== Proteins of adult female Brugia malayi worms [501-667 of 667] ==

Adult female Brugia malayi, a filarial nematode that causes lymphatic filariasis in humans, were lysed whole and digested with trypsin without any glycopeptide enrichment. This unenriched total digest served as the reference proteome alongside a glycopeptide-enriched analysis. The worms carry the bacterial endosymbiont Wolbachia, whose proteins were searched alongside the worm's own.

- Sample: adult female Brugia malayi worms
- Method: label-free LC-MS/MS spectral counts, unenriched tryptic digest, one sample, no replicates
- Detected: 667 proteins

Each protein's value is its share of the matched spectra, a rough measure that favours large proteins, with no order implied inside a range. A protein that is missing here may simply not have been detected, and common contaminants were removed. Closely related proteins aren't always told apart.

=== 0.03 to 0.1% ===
- 17DIII Bm10631
- A0A0H5S1I3 U6 snRNA-associated Sm-like protein LSm8
- A0A0I9R386 Bm2265, isoform b
- A0A0J9Y825 Glycine--tRNA ligase
- A0A8L7T8Z8 E2 ubiquitin-conjugating enzyme
- bm-cdd-1 Cytidine deaminase
- Bm10327 Bm10327
- Bm11028 Bm11028
- Bm11053 Bm11053, isoform a
- Bm13674 Proteasome subunit alpha type-6
- Bm13740 peptidylprolyl isomerase
- Bm13778 Superoxide dismutase
- Bm13879 10 kDa heat shock protein, mitochondrial
- Bm13903 Bm13903
- Bm14024 Electron transfer flavoprotein subunit beta
- Bm14055 Bm14055, isoform a
- Bm17727 Uncharacterized protein
- Bm1778 ATP-citrate synthase
- Bm17875 Amino acid permease family protein
- Bm18146 BPTI/Kunitz inhibitor domain-containing protein
- Bm18203 Ribokinase
- Bm1_04110 Linker histone H1 and H5 family protein
- Bm1_08695 Trehalose-phosphatase
- Bm1_29220 Bm5116
- Bm1_44405 carbonyl reductase (NADPH)
- Bm1_49630 Large ribosomal subunit protein P2
- Bm1_55755 Major sperm protein
- Bm2004 Bm2004
- Bm2039 Bm2039, isoform c
- Bm2299 Kinesin light chain
- Bm2700 Bm2700
- Bm2821 Bm2821
- Bm3078 Serrate RNA effector molecule homolog
- Bm3093 Bm3093, isoform a
- Bm3199 Ammonium Transporter Family protein
- Bm3374 Endo/exonuclease/phosphatase domain-containing protein
- Bm3485 Bm3485
- Bm3528 Bm3528
- Bm3610 Bm3610
- Bm3649 24 kDa secreted protein, putative
- Bm3723 Sugar phosphate phosphatase
- Bm3903 Bm3903
- Bm4225 Nucleolar protein 16
- Bm4397 Bm4397
- Bm4587 NADH dehydrogenase [ubiquinone] 1 beta subcomplex subunit 10
- Bm4759 Bm4759
- Bm4830 Bm4830, isoform c
- Bm496 Cytochrome b-c1 complex subunit 7
- Bm5019 DNA topoisomerase 2
- Bm5273 Bm5273
- Bm5434 Bm5434
- Bm5834 Bm5834, isoform c
- Bm6219 Bm6219, isoform e
- Bm6299 hydroxyacylglutathione hydrolase
- Bm6539 Bm6539
- Bm6591 Bm6045, isoform b
- Bm6643 Bm6643
- Bm6940 Bm6940
- Bm7438 Bm7438
- Bm7678 Cathepsin L-like, putative
- Bm7726 Bm7726
- Bm7853 Sulfhydryl oxidase
- Bm8502 Histidine acid phosphatase family protein
- Bm8873 Bm8873, isoform c
- Bm8924 Bm8924
- Bm8928 Bm8928
- Bm9052 Bm9052
- Bm9224 Thioredoxin domain-containing protein 17
- Bm9751 Bm9751
- Bm9806 Peptidyl-prolyl cis-trans isomerase
- Bma-alx-1 BMA-ALX-1
- bma-apb-1 AP complex subunit beta
- Bma-art-1 very-long-chain enoyl-CoA reductase
- Bma-atgp-2 alpha-glucosidase
- Bma-atp-5 ATP synthase subunit d, mitochondrial
- Bma-baf-1 Barrier-to-autointegration factor 1
- bma-car-1 BC040823 protein, putative
- Bma-cbn-1 Calcium-binding protein CBP-1, putative
- bma-cdc-42 Bm5286, isoform a
- Bma-cey-1 BMA-CEY-1
- Bma-cka-1 BMA-CKA-1
- bma-dars-1 Aspartate--tRNA ligase, cytoplasmic
- bma-dbt-1 Dihydrolipoamide acetyltransferase component of pyruvate dehydrogenase complex
- bma-dlat-1 dihydrolipoyllysine-residue acetyltransferase
- bma-dld-1 Dihydrolipoyl dehydrogenase
- bma-dlst-1.2 Dihydrolipoyllysine-residue succinyltransferase component of 2-oxoglutarate dehydrogenase complex, mitochondrial
- Bma-dnj-16 BMA-DNJ-16
- bma-dpy-18.2 procollagen-proline 4-dioxygenase
- Bma-egl-30 Guanine nucleotide-binding protein subunit alpha
- Bma-eif-1.A Eukaryotic translation initiation factor 4C
- Bma-eif-3.J BMA-EIF-3.J
- bma-erfa-1 Eukaryotic peptide chain release factor subunit 1
- Bma-erp-44.1 Bm9680
- bma-fbp-1 Fructose-1,6-bisphosphatase isozyme 2
- bma-gcs-1 Glutamate--cysteine ligase
- bma-gdh-1.2 Glutamate dehydrogenase
- Bma-gpa-16 BMA-GPA-16
- bma-gspd-1 Glucose-6-phosphate 1-dehydrogenase
- Bma-guk-1 guanylate kinase
- Bma-hex-1 Beta-hexosaminidase
- bma-hint-1 BMA-HINT-1, isoform b
- bma-hmg-1.2 BMA-HMG-1.2
- bma-htz-1 Histone H2A
- bma-idhb-1 Isocitrate dehydrogenase
- Bma-kars-1 Lysine--tRNA ligase
- bma-kin-3 Casein kinase II subunit alpha
- Bma-lec-3 Galectin
- Bma-let-721.1 Electron transfer flavoprotein-ubiquinone oxidoreductase
- bma-map-2 Methionine aminopeptidase 2
- bma-mecr-1 Enoyl-[acyl-carrier-protein] reductase, mitochondrial
- bma-mlc-4 BMA-MLC-4, isoform a
- Bma-nex-2 Annexin
- Bma-nlp-16 BMA-NLP-16, isoform c
- bma-nol-58 BMA-NOL-5, isoform b
- Bma-ostb-1 Dolichyl-diphosphooligosaccharide--protein glycosyltransferase 48 kDa subunit
- bma-pas-2 Proteasome subunit alpha type
- bma-pat-4 BMA-PAT-4
- bma-pbs-2 proteasome endopeptidase complex
- bma-pbs-5 proteasome endopeptidase complex
- bma-pfd-5 BMA-PFD-5, isoform a
- Bma-pfkb-1.1 6-phosphofructo-2-kinase
- bma-prp-9 Bm13962
- Bma-rab-7 BMA-RAB-7, isoform c
- bma-rla-2 Large ribosomal subunit protein P2
- bma-rnp-4 RNA-binding protein 8A
- bma-rpl-12 Large ribosomal subunit protein uL11
- bma-rpl-23 Large ribosomal subunit protein uL14
- bma-rpl-31 Large ribosomal subunit protein eL31
- bma-rpn-5 BMA-RPN-5
- Bma-rps-1 Small ribosomal subunit protein eS1
- bma-rps-10 40S ribosomal protein S10, putative
- bma-rps-15 40S ribosomal protein S15
- bma-rps-16 Small ribosomal subunit protein uS9
- Bma-rps-17 Small ribosomal subunit protein eS17
- bma-rps-8 40S ribosomal protein S8
- bma-rpt-4 BMA-RPT-4
- Bma-rsu-1 BMA-RSU-1
- Bma-scav-3 CD36 family protein
- bma-seld-1 BMA-SELD-1, isoform c
- Bma-sftb-1 Bm5671, isoform c
- Bma-snap-1 BMA-SNAP-1, isoform f
- bma-snb-1 Synaptobrevin-1
- bma-snr-1 Small nuclear ribonucleoprotein Sm D3
- bma-spcs-2 Signal peptidase complex subunit 2
- bma-spcs-3 Signal peptidase complex subunit 3
- bma-ssb-1 Bm2762, isoform a
- bma-stl-1 BMA-STL-1
- bma-strl-1.1 Bm4269
- Bma-tag-131 BMA-TAG-131
- Bma-tag-196 BMA-TAG-196
- Bma-tbb-6 Tubulin beta chain
- bma-tin-13 Mitochondrial import inner membrane translocase subunit
- bma-tppp-1 Bm2512
- Bma-tps-2 alpha,alpha-trehalose-phosphate synthase (UDP-forming)
- Bma-tsn-1 Staphylococcal nuclease domain-containing protein 1
- bma-ttr-41 BMA-TTR-41
- bma-ttr-47 BMA-TTR-48
- bma-ubc-13.2 BMA-UBC-13
- bma-uev-1 BMA-UEV-1
- Bma-unc-61 Cell division protein
- Bma-unc-95 LIM zinc-binding domain-containing protein
- Bma-uso-1 Uso1 / p115 like vesicle tethering protein, head region containing protein
- bma-xpo-1 BMA-XPO-1
- bma-xpo-2 Exportin-2
- Bma-yop-1 Receptor expression-enhancing protein
- Bma-zipt-11 Zinc transporter ZIP11
- fab1 Bm3962, isoform a